Danio rerio mon2 – Protein MON2 homolog [A0A0R4IJI9]

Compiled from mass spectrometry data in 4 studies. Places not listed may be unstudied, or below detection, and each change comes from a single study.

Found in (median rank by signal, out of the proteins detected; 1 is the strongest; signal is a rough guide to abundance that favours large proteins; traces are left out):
gastrointestinal tract; rank 540 of 1700 (1 study)
larval trunk; rank 3000 of 5700 (1 study)
PAC2 cells; rank 3100 of 6400 (1 study)
embryo; rank 4400 of 7700 (1 study)